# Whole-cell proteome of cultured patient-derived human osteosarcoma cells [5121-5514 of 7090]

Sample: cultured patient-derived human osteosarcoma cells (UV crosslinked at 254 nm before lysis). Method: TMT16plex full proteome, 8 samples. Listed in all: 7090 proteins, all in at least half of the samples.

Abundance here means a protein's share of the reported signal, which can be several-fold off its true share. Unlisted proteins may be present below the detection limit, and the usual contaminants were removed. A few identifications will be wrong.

- TIMM13 | 24 ppm
- CDC42EP3 | 24 ppm
- MGAT5 | 24 ppm
- TMEM245 | 24 ppm
- SULF1 | 24 ppm
- EPM2AIP1 | 24 ppm
- CACUL1 | 24 ppm
- ITGB3 | 24 ppm
- CDC45 | 24 ppm
- IBSP | 24 ppm
- DPH6 | 24 ppm
- PISD | 24 ppm
- REV1 | 24 ppm
- SPG11 | 24 ppm
- SLC30A5 | 24 ppm
- UBIAD1 | 24 ppm
- ZFYVE21 | 24 ppm
- SLC14A1 | 24 ppm
- NID2 | 24 ppm
- TEFM | 24 ppm
- COL14A1 | 23 ppm
- DENND3 | 23 ppm
- TOX4 | 23 ppm
- COQ7 | 23 ppm
- ITPA | 23 ppm
- RNF2 | 23 ppm
- PIP4P1 | 23 ppm
- CHST14 | 23 ppm
- ZNF462 | 23 ppm
- ADGRL2 | 23 ppm
- AMDHD2 | 23 ppm
- PEX1 | 23 ppm
- IER3IP1 | 23 ppm
- SGSH | 23 ppm
- MKKS | 23 ppm
- CDS2 | 23 ppm
- CSNK1D | 23 ppm
- UBE2G1 | 23 ppm
- MMGT1 | 23 ppm
- CYLD | 23 ppm
- LTBP1 | 23 ppm
- MRPL42 | 23 ppm
- CLCN3 | 23 ppm
- ABL2 | 23 ppm
- WDR47 | 23 ppm
- ZNF574 | 23 ppm
- CEP152 | 23 ppm
- CHKB | 23 ppm
- CNNM3 | 23 ppm
- RCOR3 | 23 ppm
- C17orf75 | 23 ppm
- DHTKD1 | 23 ppm
- SGTB | 23 ppm
- HN1 | 23 ppm
- C3orf38 | 23 ppm
- NCS1 | 23 ppm
- CSTF2 | 23 ppm
- UNC13B | 23 ppm
- TGOLN2 | 23 ppm
- PIGK | 23 ppm
- CRTC1 | 23 ppm
- MRPL41 | 23 ppm
- FAM76B | 23 ppm
- ERBB2 | 23 ppm
- MTHFSD | 23 ppm
- NCAPH2 | 23 ppm
- CDK13 | 23 ppm
- NDUFAF5 | 23 ppm
- RPL36AL | 23 ppm
- NADK | 23 ppm
- ELL | 23 ppm
- PAXIP1 | 23 ppm
- TANK | 23 ppm
- TXNDC12 | 23 ppm
- MFSD1 | 23 ppm
- APOBEC3B | 23 ppm
- EPB41L5 | 23 ppm
- C12orf43 | 23 ppm
- ATP5MK | 23 ppm
- SLC7A1 | 23 ppm
- TRAPPC1 | 23 ppm
- SLC38A9 | 23 ppm
- RNASEH1 | 23 ppm
- ETNK1 | 23 ppm
- SENP1 | 23 ppm
- BPGM | 23 ppm
- SELT | 23 ppm
- MPG | 23 ppm
- MUL1 | 23 ppm
- ARSA | 22 ppm
- CCDC12 | 22 ppm
- ARID5B | 22 ppm
- ZCRB1 | 22 ppm
- TRABD | 22 ppm
- PPIG | 22 ppm
- TRIM4 | 22 ppm
- REL | 22 ppm
- TEX2 | 22 ppm
- SPRED1 | 22 ppm
- NFYC | 22 ppm
- PTGS1 | 22 ppm
- PLAT | 22 ppm
- RNASEL | 22 ppm
- FSAF1 | 22 ppm
- PDZD8 | 22 ppm
- TMEM63B | 22 ppm
- KLHDC4 | 22 ppm
- POT1 | 22 ppm
- ABLIM3 | 22 ppm
- LPCAT3 | 22 ppm
- PJA2 | 22 ppm
- MATN2 | 22 ppm
- RNF25 | 22 ppm
- TRNAU1AP | 22 ppm
- SFXN4 | 22 ppm
- EYA3 | 22 ppm
- CTIF | 22 ppm
- LONP2 | 22 ppm
- INPP5K | 22 ppm
- EVI5 | 22 ppm
- FPGS | 22 ppm
- MED24 | 22 ppm
- DUS1L | 22 ppm
- EDRF1 | 22 ppm
- C14orf159 | 22 ppm
- CEP250 | 22 ppm
- CNOT7 | 22 ppm
- NOTCH3 | 22 ppm
- HGH1 | 22 ppm
- IL6ST | 22 ppm
- POLB | 22 ppm
- MSRB3 | 22 ppm
- HMCES | 22 ppm
- TAF9B | 22 ppm
- PPP6R2 | 22 ppm
- CEP44 | 22 ppm
- ZBED1 | 22 ppm
- AP3B2 | 22 ppm
- FKBP1A | 22 ppm
- NUDT12 | 22 ppm
- INO80 | 22 ppm
- KBTBD2 | 22 ppm
- DNAJB9 | 22 ppm
- WWTR1 | 22 ppm
- SPATA20 | 22 ppm
- PDRG1 | 22 ppm
- RECQL5 | 22 ppm
- SEC61A2 | 22 ppm
- ACAD8 | 22 ppm
- DLGAP4 | 22 ppm
- RHOT1 | 21 ppm
- THEM4 | 21 ppm
- HLCS | 21 ppm
- MICU2 | 21 ppm
- IRF2 | 21 ppm
- RNASET2 | 21 ppm
- ZHX2 | 21 ppm
- TRIM38 | 21 ppm
- SYTL4 | 21 ppm
- SERF2 | 21 ppm
- DSTYK | 21 ppm
- RPP25 | 21 ppm
- DNAJC17 | 21 ppm
- COLEC12 | 21 ppm
- ZNF143 | 21 ppm
- RAPGEF1 | 21 ppm
- ATAD3B | 21 ppm
- IQSEC1 | 21 ppm
- AKTIP | 21 ppm
- STX6 | 21 ppm
- CRTC3 | 21 ppm
- DNAH2 | 21 ppm
- LOX | 21 ppm
- GMEB2 | 21 ppm
- PRUNE1 | 21 ppm
- GTPBP3 | 21 ppm
- C6orf203 | 21 ppm
- RRM2B | 21 ppm
- DVL3 | 21 ppm
- SPRYD7 | 21 ppm
- MLF2 | 21 ppm
- NSMCE2 | 21 ppm
- SLC12A9 | 21 ppm
- CDK14 | 21 ppm
- HCFC2 | 21 ppm
- hCG_2043426 | 21 ppm
- CPSF4 | 21 ppm
- TSPAN9 | 21 ppm
- NHSL1 | 21 ppm
- VIMP | 21 ppm
- CHKA | 21 ppm
- ZNF668 | 21 ppm
- DNA2 | 21 ppm
- H2AC6 | 21 ppm
- FIS1 | 21 ppm
- PDSS1 | 21 ppm
- JCAD | 21 ppm
- NDST1 | 21 ppm
- HELQ | 21 ppm
- SYVN1 | 21 ppm
- MYO7A | 21 ppm
- BLOC1S5 | 21 ppm
- RYBP | 21 ppm
- RC3H1 | 21 ppm
- URGCP | 21 ppm
- TCAF2 | 21 ppm
- HMGN2 | 21 ppm
- PCDHGC3 | 21 ppm
- TIMM29 | 21 ppm
- STING1 | 21 ppm
- FAM234A | 21 ppm
- ZBTB7A | 21 ppm
- CEBPZOS | 21 ppm
- LRRC17 | 20 ppm
- PDE1C | 20 ppm
- CENPI | 20 ppm
- KLHL42 | 20 ppm
- NLRP10 | 20 ppm
- NOL12 | 20 ppm
- PPP1R2 | 20 ppm
- HDAC8 | 20 ppm
- CRACR2A | 20 ppm
- TRAFD1 | 20 ppm
- NDUFB7 | 20 ppm
- COPZ2 | 20 ppm
- KPNA3 | 20 ppm
- TRIM22 | 20 ppm
- JRK | 20 ppm
- SLC7A6 | 20 ppm
- PLEKHF1 | 20 ppm
- IFT88 | 20 ppm
- GALC | 20 ppm
- DIXDC1 | 20 ppm
- CYB5A | 20 ppm
- SLC20A2 | 20 ppm
- FOXJ3 | 20 ppm
- IAH1 | 20 ppm
- MIS18BP1 | 20 ppm
- ARL6 | 20 ppm
- PPP2R5B | 20 ppm
- ASNSD1 | 20 ppm
- WIPF1 | 20 ppm
- ULK3 | 20 ppm
- MRPL53 | 20 ppm
- MAN2B2 | 20 ppm
- TSR3 | 20 ppm
- PHYH | 20 ppm
- NQO2 | 20 ppm
- ARHGEF6 | 20 ppm
- RBMX2 | 20 ppm
- METTL17 | 20 ppm
- PPP1R37 | 20 ppm
- PRSS23 | 20 ppm
- UIMC1 | 20 ppm
- CDCA7L | 20 ppm
- PTDSS1 | 20 ppm
- NAXD | 20 ppm
- BLOC1S1 | 20 ppm
- KDM4A | 20 ppm
- SLC35F2 | 20 ppm
- FOXP1 | 20 ppm
- ALKBH6 | 20 ppm
- LYN | 20 ppm
- CLIC3 | 20 ppm
- NISCH | 20 ppm
- REPIN1 | 20 ppm
- TIGD2 | 20 ppm
- MGAT4B | 20 ppm
- SLC35A3 | 20 ppm
- MTF2 | 20 ppm
- BLOC1S4 | 20 ppm
- FAM213B | 20 ppm
- A0A0U1RQM0, PCNA-associated factor | 19 ppm
- USP12 | 19 ppm
- PDLIM3 | 19 ppm
- AAMDC | 19 ppm
- SENP6 | 19 ppm
- TTC21B | 19 ppm
- FGF2 | 19 ppm
- PLXDC2 | 19 ppm
- ATPAF2 | 19 ppm
- NUDT15 | 19 ppm
- TRUB2 | 19 ppm
- QPCTL | 19 ppm
- POLR2G | 19 ppm
- MNT | 19 ppm
- ATP9A | 19 ppm
- ZFAND2B | 19 ppm
- DOCK11 | 19 ppm
- NRF1 | 19 ppm
- TIMM9 | 19 ppm
- CISD3 | 19 ppm
- NCKAP5L | 19 ppm
- OTUD6B | 19 ppm
- CHSY1 | 19 ppm
- ZNF691 | 19 ppm
- ZNF639 | 19 ppm
- IREB2 | 19 ppm
- ZNF277 | 19 ppm
- ICE1 | 19 ppm
- ERRFI1 | 19 ppm
- OGFOD3 | 19 ppm
- LENG9 | 19 ppm
- UNK | 19 ppm
- RHPN2 | 19 ppm
- NDUFA5 | 19 ppm
- STARD10 | 19 ppm
- ARK2N | 19 ppm
- ICAM1 | 19 ppm
- RND3 | 19 ppm
- PDCD2 | 19 ppm
- STAMBPL1 | 19 ppm
- NOCT | 19 ppm
- MYSM1 | 19 ppm
- NEFM | 19 ppm
- RSL24D1 | 19 ppm
- TMEM223 | 19 ppm
- GEMIN8 | 19 ppm
- CRIP1 | 19 ppm
- GXYLT1 | 19 ppm
- CNNM4 | 19 ppm
- SAR1A | 19 ppm
- DCLK2 | 19 ppm
- OSBPL10 | 19 ppm
- MOCS2 | 19 ppm
- USP1 | 19 ppm
- EAPP | 19 ppm
- POMGNT2 | 19 ppm
- KRT8 | 19 ppm
- BBS4 | 19 ppm
- UGCG | 19 ppm
- KAZN | 19 ppm
- RSPRY1 | 19 ppm
- SUOX | 19 ppm
- SNUPN | 19 ppm
- TRAPPC13 | 19 ppm
- TOMM22 | 19 ppm
- MPC2 | 19 ppm
- OXSM | 19 ppm
- INPP5A | 19 ppm
- BTBD9 | 19 ppm
- ATP5ME | 19 ppm
- CKMT1A | 19 ppm
- CD274 | 19 ppm
- TXNDC11 | 18 ppm
- CLSTN1 | 18 ppm
- PRKRIP1 | 18 ppm
- CROT | 18 ppm
- ATP11B | 18 ppm
- TBCK | 18 ppm
- CEP170B | 18 ppm
- PANX1 | 18 ppm
- SIAE | 18 ppm
- FOSL2 | 18 ppm
- SCAMP2 | 18 ppm
- TUBGCP5 | 18 ppm
- RNF169 | 18 ppm
- ATP2B2 | 18 ppm
- CPNE8 | 18 ppm
- RNF123 | 18 ppm
- ZNF618 | 18 ppm
- GNAO1 | 18 ppm
- RAB28 | 18 ppm
- TNFAIP2 | 18 ppm
- PLCD1 | 18 ppm
- PNPLA8 | 18 ppm
- DPP7 | 18 ppm
- TNFAIP8L3 | 18 ppm
- ACYP2 | 18 ppm
- KIAA1671 | 18 ppm
- BBS7 | 18 ppm
- PLEKHG4 | 18 ppm
- MAST2 | 18 ppm
- SLC35E1 | 18 ppm
- ZDHHC7 | 18 ppm
- TCF7L2 | 18 ppm
- IGF1R | 18 ppm
- GTPBP8 | 18 ppm
- PCBD2 | 18 ppm
- CCDC67 | 18 ppm
- MTHFR | 18 ppm
- STYXL2 | 18 ppm
- SLC1A4 | 18 ppm
- WDR37 | 18 ppm
- C15orf41 | 18 ppm
- KDM5A | 18 ppm
- LRRC1 | 18 ppm
- TIMP2 | 18 ppm
- CDC25B | 18 ppm
- ELP4 | 18 ppm
- CD81 | 18 ppm
- EIF1 | 18 ppm
- KRIT1 | 18 ppm
- DVL1 | 18 ppm